**Mrps28 – Small ribosomal subunit protein bS1m in Mus musculus**

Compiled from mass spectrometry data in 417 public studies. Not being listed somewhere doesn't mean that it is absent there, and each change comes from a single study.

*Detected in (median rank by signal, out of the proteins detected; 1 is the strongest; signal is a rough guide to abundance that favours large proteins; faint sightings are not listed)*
* hepatoma cells: #770 of 8600 (1 study)
* intestinal crypts: #600 of 4100 (1 study)
* J774A.1 cells: #1200 of 5900 (1 study)
* C2C12 myotubes: #920 of 3800 (3 studies, 660 to 2300)
* Neuro-2a cells: #1300 of 6900 (3 studies, 1100 to 2000)
* CGR8 cells: #1300 of 6000 (1 study)
* MEF cells: #1200 of 5100 (1 study)
* BMA3.1A7 cells: #1300 of 5500 (1 study)
* pancreatic epithelial cells: #1300 of 5400 (1 study)
* brown adipose tissue: #1200 of 5000 (8 studies, middle half 1100 to 1400)
* kidney tubules: #1400 of 6100 (2 studies, 1100 to 1700)
* RAW264.7 cells: #1300 of 5300 (3 studies, 1100 to 1400)
* cardiomyocytes: #1500 of 5800 (2 studies, 1100 to 1800)
* small intestine: #1600 of 6900 (1 study)
* right ventricle: #1400 of 4800 (4 studies, 1200 to 2100)
* small intestine epithelium: #1400 of 4200 (2 studies)
* hematopoietic progenitor cells: #1700 of 6600 (1 study)
* pluripotent stem cells: #1800 of 7000 (1 study)
* immortalized macrophages: #1300 of 3400 (2 studies, 1100 to 1500)
* left ventricle: #1500 of 4700 (6 studies, 1200 to 2100)
* BV-2 cells: #1800 of 6200 (3 studies, 1100 to 1900)
* colon epithelium (Mus musculus with Citrobacter rodentium): #1800 of 6300 (1 study)
* small cell lung cancer cells: #1700 of 5700 (1 study)
* adipose tissue: #1800 of 6500 (1 study)
* primary hepatocytes: #1600 of 4900 (2 studies, 1500 to 1800)
* Y1 cells: #1400 of 3400 (1 study)
* left atrium: #1800 of 5300 (2 studies, 1500 to 2000)
* intestinal epithelial cells: #2100 of 7300 (1 study)
* pancreas: #2200 of 7400 (2 studies, 2000 to 2300)
* pancreatic cancer cells: #2100 of 7100 (1 study)
* hepatocytes: #1600 of 3900 (5 studies, 880 to 3300)
* large intestine: #2200 of 7300 (1 study)
* heart: #1600 of 4100 (27 studies, middle half 1400 to 1900)
* glomerulus: #2000 of 6200 (4 studies, 1200 to 3400)
* neuroblastoma tumor: #2300 of 8200 (2 studies, 2000 to 2700)
* mIMCD-3 cells: #1800 of 5100 (2 studies, 1000 to 2600)
* CD4+ T cells: #2200 of 7100 (7 studies, 1800 to 3600)
* blastocyst: #1700 of 4400 (3 studies, 970 to 2600)
* right atrium: #2000 of 5500 (2 studies, 1700 to 2200)
* jejunum: #2000 of 5400 (3 studies, 1800 to 2200)
* heart left ventricle: #1700 of 4200 (5 studies, 1300 to 3000)
* colon: #2300 of 7500 (5 studies, 1800 to 3100)
* heart infarct border zone: #1500 of 2900 (1 study)
* liver: #2000 of 5300 (61 studies, middle half 1700 to 2600)
* immortalized bone marrow-derived macrophages: #1800 of 4300 (4 studies, 970 to 3400)
* spinal cord neural stem cells: #2000 of 5400 (1 study)
* soleus muscle: #1900 of 4900 (4 studies, 1500 to 2800)
* colon (Mus musculus with Citrobacter rodentium): #1900 of 4700 (1 study)
* embryonic stem cells: #2000 of 5000 (20 studies, middle half 1500 to 2600)
* Hepa 1-6 cells: #2200 of 6100 (2 studies, 1500 to 3000)
* splenic red pulp macrophages: #2400 of 6400 (1 study)
* iKras PDAC cells: #2200 of 5100 (1 study)
* embryonic fibroblasts: #2400 of 6500 (18 studies, middle half 1800 to 3700)
* tibialis anterior muscle: #1700 of 3000 (1 study)
* gonadal adipose tissue: #2500 of 6400 (1 study)
* CD8+ T cells: #2500 of 6800 (12 studies, middle half 2300 to 2900)
* spinal cord stem cell cultures: #2200 of 4900 (1 study)
* gastric epithelial cells: #2100 of 4400 (1 study)
* mast cells: #2500 of 6600 (1 study)
* kidney: #2400 of 5900 (17 studies, middle half 1700 to 2500)
* primary myoblasts: #2300 of 5000 (2 studies, 1900 to 2600)
* cancer-associated fibroblasts: #2400 of 5500 (1 study)
* cultured microglia: #2700 of 7000 (1 study)
* retinal progenitor cells: #2300 of 4700 (1 study)
* cultured hippocampal neurons: #2200 of 4400 (1 study)
* intestine: #2900 of 7600 (3 studies, 2200 to 3000)
* cardiac outflow tract: #2700 of 6200 (1 study)
* cortical neurons: #2700 of 6500 (4 studies, 2600 to 5100)
* Purkinje cells: #1700 of 2600 (1 study)
* fetal liver HSPCs: #2100 of 3800 (1 study)
* stomach: #3000 of 7700 (3 studies, 2800 to 3300)
* brain endothelial cells: #2900 of 7200 (1 study)
* LM3 cells: #2600 of 5800 (1 study)
* intestinal organoids: #2500 of 5300 (2 studies, 2000 to 3100)
* Hoxb8 progenitor cells: #2400 of 4800 (1 study)
* colon epithelial cells: #2600 of 5800 (4 studies, 1700 to 5200)
* skeletal muscle: #2100 of 3700 (10 studies, middle half 1900 to 2500)
* muscle: #2100 of 3500 (2 studies, 2000 to 2200)
* KP-1 cells: #2100 of 3600 (1 study)
* hippocampal neurons: #3000 of 7300 (2 studies, 2600 to 3400)
* quadriceps muscle: #2400 of 4700 (2 studies, 2000 to 2800)
* activated B cells: #3100 of 7800 (2 studies, 2900 to 3300)
* B16-F10 cells: #3100 of 7400 (1 study)
* epididymal white adipose tissue: #2900 of 6700 (2 studies, 2900 to 3000)
* thalamus: #3400 of 8800 (1 study)
* thymus: #3200 of 7900 (2 studies, 3100 to 3400)
* gonadal white adipocytes: #3200 of 7600 (1 study)
* KPK cells: #2200 of 3700 (1 study)
* osteoclasts: #2200 of 3500 (1 study)
* striatum: #3000 of 6700 (4 studies, 2800 to 3400)
* cerebellum: #2900 of 6500 (4 studies, 2200 to 3500)
* midbrain: #2600 of 5100 (1 study)
* muscle-tendon junction: #2100 of 3400 (1 study)
* late 2-cell embryo: #2600 of 5200 (2 studies, 2500 to 2800)
* neural stem cells: #2300 of 4000 (3 studies, 1400 to 3500)
* AML12 cells: #2800 of 5800 (2 studies, 2600 to 3000)
* Ba/F3 cells: #2800 of 5700 (1 study)
* diaphragm: #2900 of 6100 (1 study)
* hippocampus: #3000 of 6300 (14 studies, middle half 2600 to 3600)
* T cells: #2900 of 6100 (3 studies, 2800 to 4300)
* kidney glomerulus: #3500 of 8800 (1 study)
* visceral adipose tissue: #3000 of 6300 (2 studies, 1800 to 4200)
* embryonic cerebral cortex: #3000 of 6200 (2 studies, 2300 to 3600)
* cerebral cortex: #3100 of 6900 (6 studies, 1800 to 5800)
* NIH-3T3 cells: #2900 of 5700 (5 studies, 1800 to 3000)
* subcutaneous white adipose tissue: #3000 of 6100 (3 studies, 2500 to 3500)
* alveolar macrophages: #2400 of 4000 (1 study)
* LLC cells: #2800 of 5500 (1 study)
* proximal colon: #3000 of 5900 (1 study)
* MII oocytes: #2800 of 5200 (2 studies, 2500 to 3100)
* late 1-cell embryo: #2800 of 5200 (2 studies, 2800 to 2900)
* cortical cultures: #2500 of 4200 (1 study)
* bone marrow inflammatory monocytes: #3200 of 6700 (1 study)
* Paneth cells: #2600 of 4600 (1 study)
* kidney medullary cells: #2500 of 4200 (1 study)
* muscle stem cells: #3300 of 6900 (1 study)
* inhibitory forebrain neurons: #2400 of 3800 (1 study)
* bone marrow: #3400 of 7600 (2 studies, 2900 to 4000)
* GT1-7 cells: #2400 of 3700 (1 study)
* distal colon: #3100 of 6000 (1 study)
* hypothalamus: #3300 of 6700 (4 studies, 1800 to 4900)
* retina: #3600 of 7700 (1 study)
* somites: #3500 of 7500 (1 study)
* tendon: #2400 of 3600 (1 study)
* dentate gyrus: #2800 of 4700 (1 study)
* MIN6 cells: #3700 of 8300 (1 study)
* Th17 cells: #3200 of 6000 (1 study)
* subcutaneous adipose tissue: #3800 of 8700 (1 study)
* cortical cultures (Mus musculus with Human alphaherpesvirus 1): #2600 of 4100 (1 study)
* femur: #3300 of 6200 (1 study)
* spleen: #3700 of 8100 (7 studies, 2100 to 4900)
* pancreatic islets: #3800 of 8400 (3 studies, 3400 to 4600)
* anterior presomitic mesoderm: #3600 of 7500 (1 study)
* astrocytes: #3500 of 6800 (2 studies, 2000 to 5000)
* cytotoxic T cells: #3400 of 6600 (5 studies, 3100 to 4100)
* reprogrammed hepatocytes: #2600 of 3800 (1 study)
* brain: #3300 of 6000 (22 studies, middle half 2300 to 3700)
* forearm bone: #3400 of 6400 (1 study)
* Th2 cells: #3600 of 7100 (1 study)
* lymph node T cells: #3600 of 7000 (1 study)
* head: #3300 of 5800 (1 study)
* ovary: #3600 of 6900 (2 studies, 3000 to 4100)
* pelvis: #3400 of 6100 (1 study)
* blood progenitor cells: #3900 of 8300 (1 study)
* embryo: #3200 of 5400 (2 studies)
* pancreatic cancer organoids: #3100 of 5100 (1 study)
* tenocytes: #3400 of 6200 (1 study)
* γδT17 cells: #3400 of 6100 (1 study)
* ileum: #3400 of 6100 (1 study)
* IMG microglial cells: #3900 of 7700 (2 studies, 3700 to 4100)
* calvaria: #3000 of 4600 (1 study)
* posterior presomitic mesoderm: #3800 of 7400 (1 study)
* nucleus accumbens: #3200 of 5400 (1 study)
* Paneth cells (Mus musculus with Salmonella enterica): #3000 of 4600 (1 study)
* CLU177 cells: #2900 of 4100 (1 study)
* MutuDC cells: #3600 of 6400 (1 study)
* MH22a cells: #3600 of 6300 (1 study)
* fibroblasts: #3700 of 6400 (2 studies, 3000 to 4300)
* podocytes: #4000 of 7400 (1 study)
* marginal zone B cells: #3300 of 4900 (1 study)
* splenic marginal zone B cells: #3300 of 4900 (1 study)
* gastruloids: #3300 of 5000 (1 study)
* forebrain: #4100 of 7600 (1 study)
* B16 cells: #3500 of 5600 (1 study)
* ML-1 cells: #4000 of 7000 (1 study)
* neocortex: #3400 of 5100 (1 study)
* activated splenocytes: #3400 of 5000 (1 study)
* dorsal root ganglion: #4300 of 7900 (3 studies, 2500 to 4900)
* microglia: #4000 of 7000 (5 studies, 2600 to 5100)
* bone marrow-derived macrophages: #3900 of 6200 (7 studies, 1900 to 4000)
* spinal cord macrophages: #4600 of 8400 (1 study)
* lung tumor: #3700 of 5500 (1 study)
* AML cells: #3800 of 5600 (1 study)
* B cells: #4100 of 6500 (3 studies, 1800 to 4100)
* glomeruli: #5000 of 9700 (1 study)
* embryo head: #4300 of 7400 (1 study)
* preosteoclasts: #3800 of 5600 (1 study)
* lung: #4300 of 7000 (5 studies, 2200 to 5100)
* testis: #4700 of 8400 (3 studies, 2100 to 5000)
* spermatocytes: #4400 of 7000 (1 study)
* spermatogonia: #4500 of 7300 (1 study)
* E0771 cells: #4100 of 6000 (1 study)
* round spermatids: #4500 of 7000 (1 study)
* peritoneal macrophages: #4500 of 6800 (1 study)

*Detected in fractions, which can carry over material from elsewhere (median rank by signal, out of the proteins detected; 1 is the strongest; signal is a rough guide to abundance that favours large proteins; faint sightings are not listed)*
* brown adipocytes, mitochondria: #380 of 3200 (1 study)
* heart, mitochondria: #510 of 2400 (2 studies, 440 to 590)
* kidney, nuclear extract: #970 of 7200 (1 study)
* neocortex, 80S ribosomes: #660 of 2200 (1 study)
* small intestinal epithelial cells, membranes: #1100 of 6400 (1 study)
* hepatic stellate cells, membranes: #880 of 3900 (1 study)
* brown adipose tissue, mitochondria: #1000 of 4300 (1 study)
* embryonic stem cells, nucleus: #1400 of 6700 (1 study)
* liver, nuclear extract: #1500 of 6500 (1 study)
* bone marrow, membranes: #1900 of 8500 (1 study)
* mesothelial cells, membranes: #1700 of 6000 (1 study)

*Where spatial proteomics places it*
* mitochondrion: cortical neurons, primary neurons, liver, E14TG2a cells

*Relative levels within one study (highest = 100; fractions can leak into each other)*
* blastocyst 100, morula 86, 8-cell embryo 54, 4-cell embryo 45, down to MII oocytes 34
* kidney 100, liver 90, brain 50
* heart 100, liver 67, kidney 61, skeletal muscle 46, down to lung 14
* dorsal spinal cord 100, dorsal root ganglion 50, paw skin 27, sciatic nerve 25
* fractions of 4T1 cells: blebbisomes 100, motile vesicles 82, 2800 g pellet 22, large extracellular vesicles 9

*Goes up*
* primary B cells from mouse lymph nodes; activated vs naive: 2.1× (n=3)
* B cells purified from lymph nodes of adult C57BL/6 mice; anti-IgM + anti-CD40 (40 h) vs naive: 1.6× (n=3)
* B cells purified from lymph nodes of adult C57BL/6 mice; anti-IgM + anti-CD40 + IL-4 (40 h) vs naive: 1.7× (n=3)
* B cells purified from lymph nodes of adult C57BL/6 mice; anti-IgM + IL-4 (40 h) vs naive: 1.9× (n=3)
* blastocysts from C57BL/6J female x PWK/PhJ male mice, cultured in vitro from 8-cell embryos vs full-grown oocytes of C57BL/6J female mice; blastocyst vs full-grown oocyte: quantified only in Blastocyst (n=2)
* crude mitochondrial fraction from brown adipose tissue of adult mice; cold (6 °C) for 7 days vs thermoneutrality (30 °C): 1.6× (n=3)
* primary CD4+ T cells from mice transduced with an empty vector; CD3/CD28 activation for 24 h vs non-stimulated, empty vector: 1.5× (n=4)
* primary CD4+ T cells from mice transduced with an empty vector; CD3/CD28 activation for 48 h vs non-stimulated, empty vector: 2× (n=4)
* mouse embryonic fibroblasts and early iPSC colonies during reprogramming with Yamanaka factors; CYLD-deficient vs wild-type, day 3 of reprogramming: 1.6× (n=3)
* mouse embryonic fibroblasts and early iPSC colonies during reprogramming with Yamanaka factors; CYLD-deficient vs wild-type, day 4 of reprogramming: 2.1× (n=3)
* immortalized mouse embryonic fibroblasts; Lonp1 siRNA knockdown (48 h) vs non-targeting siRNA: 1.7× (n=3)
* immortalized mouse embryonic fibroblasts; Clpp knockout plus Lonp1 knockdown vs control: 1.7× (n=3)
* mouse embryonic fibroblasts; CLPP siRNA vs control, both treated with 1.5 mM IMT for 48 h: 1.8× (n=4)
* mouse E14Tg2a embryonic stem cells; 2iL to serum/LIF for 1 day vs 2iL: 1.6× (n=3)
* heart of young mice; cardiac-specific Cox10 knockout vs wild type: 1.4× (n=5)
* Percoll-purified mitochondria from hearts of mice; Mterf4 knockout vs control: 3.3× (n=4)
* Percoll-purified mitochondria from hearts of mice; Lrpprc knockout vs control: 1.8× (n=3)
* Percoll-purified mitochondria from hearts of mice; Lrpprc knockout vs control at 7 weeks of age: 1.7× (n=4)
* left ventricular heart tissue of mice with cardiomyocyte-selective Rhot1/2 deletion or controls; cardiomyocyte Rhot1/2 knockout vs control, at 4 weeks of age: 1.3× (n=6)
* kidney of C57BL/6J mice; 4 weeks vs 1 week of age: 1.7× (n=10)
* mitochondria isolated from liver of adult C3H/HeJ mice; DEN-induced tumor vs saline-treated liver: 2.4× (n=8)
* liver of mice; liver-specific Lonp1 knockout vs wild type: 6.2× (n=3)
* liver of mice; long-acting glucagon analogue vs vehicle, chow diet: 1.6× (n=4)
* mouse oocytes and preimplantation embryos; morula vs 8-cell embryo: 1.6× (n=3)
* naive CD4+ T cells purified from spleens of mice; 24 h activation with anti-CD3/CD28 vs resting, young mice: quantified only in young activated (n=3)
* primary hepatocytes isolated from liver of adult male C57BL/6NTac mice and 2D-cultured vs liver of adult male C57BL/6NTac mice; 24 h 2D culture of primary hepatocytes vs whole liver: 7.6× (n=8)
* mouse RAW264.7 macrophage cell line; IFN-γ and LPS (24 h) vs untreated: 2.8× (n=3, technical repeats)
* subcutaneous white adipose tissue of male C57BL/6J mice; cold (5 °C) vs thermoneutral (30 °C), 3 weeks: 2.8× (n=5)
* white adipose tissue of mice; 5% protein vs 20% protein diet, both high-carbohydrate, wild type: 3× (n=4)

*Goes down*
* splenic follicular B cells from mice, sorted and activated in culture with anti-IgM and IL-4 for 24 h; Myc knockout vs control: 1.7× (n=3)
* C2C12 mouse myotubes; sorafenib vs DMSO: 2.1× (n=3)
* in vitro activated cytotoxic T lymphocytes from mouse, maintained in IL-2; Usp30 knockout vs wild type, IL-2 maintained: 3.2× (n=4)
* in vitro activated cytotoxic T lymphocytes from mouse, maintained in IL-2; Usp30 knockout vs wild type, both restimulated with anti-CD3 for 4.5 h: 2.9× (n=4)
* in vitro activated cytotoxic T lymphocytes from mouse, maintained in IL-2; Usp30 knockout vs wild type, both restimulated with anti-CD3 for 4.5 h plus cycloheximide: 4.9× (n=4)
* in vitro activated cytotoxic T lymphocytes from mouse, maintained in IL-2; cycloheximide vs none, during 4.5 h anti-CD3 restimulation, Usp30 knockout: 1.7× (n=4)
* mouse embryonic fibroblasts; 1.5 mM IMT (48 h) vs untreated control: 2.8× (n=4)
* ultrapure mitochondria isolated from hearts of 17-week-old mice; Ssbp1 knockout vs control: 1.6× (n=5)
* Percoll-purified mitochondria from hearts of mice; Polrmt knockout vs control: 3.2× (n=9)
* Percoll-purified mitochondria from hearts of mice; Tfam knockout vs control: 2.4× (n=2)
* Percoll-purified mitochondria from hearts of mice; Twnk knockout vs control: 2× (n=3)
* liver tissue of adult male C57BL/6N mice on a chow diet; IMT vs vehicle, both on a chow diet: 2.7× (n=3)
* liver tissue of adult male C57BL/6N mice on a high-fat diet; IMT vs vehicle, both on a high-fat diet: 2.7× (n=3)
* ultrapure mitochondria isolated from liver of adult male C57BL/6N mice on a chow diet; IMT vs vehicle, both on a chow diet: 3× (n=3)
* ultrapure mitochondria isolated from liver of adult male C57BL/6N mice on a high-fat diet; IMT vs vehicle, both on a high-fat diet: 3.2× (n=3)
* oocytes isolated from mouse ovaries; postnatal day 5 vs day 2: 1.8× (n=6)
* oocytes isolated from mouse ovaries; postnatal day 10 vs day 5: 1.9× (n=6)
* oocytes isolated from mouse ovaries; postnatal day 15 vs day 10: 2.4× (n=6)

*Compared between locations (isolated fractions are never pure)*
* extracellular vesicles from mouse 4T1 breast cancer cells; MoVes vs large EVs: 7.5× higher (n=3)
* Mus musculus; dorsal spinal cord vs dorsal root ganglia: 2× higher (n=6)
* Mus musculus; kidney vs brain: 2× higher (n=2)
* Mus musculus nuclear extract; kidney vs liver, ZT4: 1.7× higher (n=3)
* Mus musculus nuclear extract; kidney vs liver, ZT7: 1.5× higher (n=3)
* Mus musculus; liver vs brain: 1.8× higher (n=2)
* Mus musculus nuclear extract; lung vs liver, ZT7: 2.7× lower (n=3)
* Mus musculus nuclear extract; lung vs liver, ZT10: 4× lower (n=3)
* heart tissue of mice; right atrium vs right ventricle: 1.9× lower (n=3)
* Mus musculus; epithelial cell-enriched fraction vs whole jejunum tissue: 1.6× higher (n=9)

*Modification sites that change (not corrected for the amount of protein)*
* S72 phosphorylation (Q9CY16): mouse 3T3-L1 adipocytes differentiated in culture; dexamethasone vs untreated, both insulin-stimulated: 1.8× higher (n=4)
* S72 phosphorylation (Q9CY16): mouse 3T3-L1 adipocytes differentiated in culture; dexamethasone vs untreated, both unstimulated: 2× higher (n=4)
* S72 phosphorylation (Q9CY16): quiescent primary lung fibroblasts from mice, grown to confluence in culture; 450 mOsm/l medium vs 350 mOsm/l control, both at 37 °C: 1.4× lower (n=2)
* S72 phosphorylation (Q9CY16): quiescent primary lung fibroblasts from mice, grown to confluence in culture; 32 °C vs 37 °C, both in 350 mOsm/l medium: 1.4× lower (n=2)